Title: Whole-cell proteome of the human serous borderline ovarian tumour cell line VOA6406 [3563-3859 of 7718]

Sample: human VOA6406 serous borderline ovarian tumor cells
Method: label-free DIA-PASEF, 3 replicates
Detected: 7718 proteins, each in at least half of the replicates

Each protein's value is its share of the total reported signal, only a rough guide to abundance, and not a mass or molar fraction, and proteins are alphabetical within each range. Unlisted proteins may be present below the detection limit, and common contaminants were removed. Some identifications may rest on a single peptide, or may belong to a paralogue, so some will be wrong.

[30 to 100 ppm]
AAGAB
AAMDC
AARSD1
ACBD6
ACOT8
ADAM9
ADGRE5
ADO
ALDH1A1
ALDH4A1
ALG5
ANAPC4
ANKRD28
APAF1
ARID1A
ARID1B
ARMC1
ATM
ATP2C1
ATP6V1F
ATP9A
BCAP29
BCL7C
BPTF
BST1
C1orf174
C2orf49
C3
C9orf40
CAB39L
CARNMT1
CASP3
CAVIN2
CBL
CBR3
CC2D1B
CCDC17
CCDC43
CCDC9B
CD55
CD99
CDC34
CDK7
CENPM
CEP131
CEP85
CERS5
CFL2
CHCHD2
CHD1L
CHD2
CIZ1
CKAP2L
CLASP1
CLDN3
CLTCL1
CNOT9
COA7
COG6
COL5A1
COMMD10
COMMD4
COPRS
COQ4
CRTAP
CSNK1G3
CTBS
CTSS
CUEDC2
CUSTOS
CWC27
DAB2
DCK
DCP1A
DHX33
DIS3L2
DMAP1
DOCK2
DOCK7
DPY19L1
DSTN
DUS3L
EDC3
EEFSEC
EHBP1
EHBP1L1
EHD2
ELOVL1
ELP2
ENO3
ERBIN
ERCC6L
ETV6
FAM91A1
FANCI
FBLN1
FLYWCH2
FNBP1
FRYL
FSTL1
FUNDC2
FYTTD1
GAK
GGA2
GLTP
GNL1
GOLGA5
GOPC
GPN1
GPR107
H1-1
HIKESHI
HMMR
HSF1
HSPG2
HTT
IFT52
IFT80
INA
INO80
INPP1
ISCA2
ISOC2
ITGB5
JUNB
KLHDC4
KNSTRN
KNTC1
KYNU
LARGE1
LENG1
LIMCH1
LRRC7
LTV1
MAP2K4
MAPK9
MAPKAPK3
MED6
MESD
MGME1
MGST3
MLPH
MMAB
MOV10
MPHOSPH6
MRPL10
MRPL21
MRPS12
MRPS18B
MRPS2
MRPS25
MRPS26
MSTO1
MT-CO3
MTARC2
MVK
MYO18A
NAA30
NBDY
NCAPG2
NDOR1
NFKB1
NKTR
NME7
NOP9
NT5DC3
OCRL
OLFML2B
ORC3
PAAF1
PABIR1
PALS1
PARP14
PBRM1
PBXIP1
PDCD2L
PDE1C
PDE4DIP
PDPK1
PDRG1
PEX19
PEX3
PGGT1B
PHF14
PIH1D1
PINX1
PIP4K2A
PLEKHA6
PLK1
PNPLA6
POLA2
POLE3
POLR3A
POP7
PPAN
PPCS
PPP2R5A
PROSER2
PSME4
PSMG2
PTCD1
PTGES
PUDP
PUM2
PURB
PYCR3
QSER1
RAB33B
RAB9A
RARS2
RASA3
RASSF8
RBM7
RCOR3
REEP6
RFX1
RIGI
RLIG1
RNASEH2A
RNASEH2B
RNF220
RNGTT
RPRD1A
RPS24
RPS6KB1
RPTOR
S100A2
SAA1
SAR1B
SCO2
SDE2
SDF2L1
SDF4
SEC14L2
SEC24B
SEC62
SEL1L
SFT2D3
SKIC2
SLC4A2
SLC67A1
SMAD3
SMARCA2
SMG8
SMTN
SNAPIN
SNX18
SOAT1
SPRY4
SRGAP2
STARD13
STAT2
STAT6
STEEP1
STRBP
STX17
STX4
SUMF1
SURF4
SURF6
SYNJ2
TIGAR
TK1
TM9SF1
TMEM11
TMEM19
TMF1
TMLHE
TRIM11
TRIM22
TRIOBP
TRIP11
TTF2
TXNRD2
UBE4A
UCK2
USP19
VAV1
VCPIP1
VPS33B
VPS37B
VPS39
VPS52
WAPL
WDR6
WFS1
XPNPEP3
XPO4
XPO5
YTHDC1
YTHDF1
ZC3HC1
ZDHHC13
ZDHHC5
ZMYM2
ZNF598
ZW10